At5g14120, Major facilitator superfamily protein in Arabidopsis thaliana

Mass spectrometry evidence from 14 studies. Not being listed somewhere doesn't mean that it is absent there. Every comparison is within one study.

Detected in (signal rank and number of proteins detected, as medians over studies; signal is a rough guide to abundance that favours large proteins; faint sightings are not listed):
* seedling | #2000 of 4300 (3 studies, 1400 to 3700)
* leaf epidermis | #2300 of 3700 (1 study)
* shoot | #2800 of 4700 (2 studies, 1400 to 4300)
* whole plant | #2900 of 4600 (3 studies, 2500 to 4100)

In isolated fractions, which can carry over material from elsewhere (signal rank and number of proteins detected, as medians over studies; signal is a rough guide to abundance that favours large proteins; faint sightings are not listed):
* cultured cells, clathrin-coated vesicles | #930 of 3400 (1 study)
* root, plasma membrane | #1400 of 4800 (1 study)

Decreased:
* snap33-1 mutant vs wild type [12-day-old Arabidopsis thaliana seedlings]: 2.4× (n=3)
* nitrogen starvation vs control with nitrogen, in atg5 knockout [Arabidopsis thaliana plants]: 1.9× (n=4)
* nitrogen starvation vs control with nitrogen, in atg7 knockout [Arabidopsis thaliana plants]: 2.3× (n=4)

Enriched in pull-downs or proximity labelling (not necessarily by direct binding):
* AHA-labelled click enrichment vs no-AHA control [click-enriched newly synthesized proteins from Arabidopsis thaliana seedlings]: 5.9× (n=4)

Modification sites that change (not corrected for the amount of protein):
* K52 ubiquitination (K-ε-GG) (AT5G14120): dexamethasone (10 µM, 6 h, VND7 induction) vs mock, in VND7-VP16-GR line [10-day-old Arabidopsis thaliana seedlings]: quantified only in VND7 mock (n=4)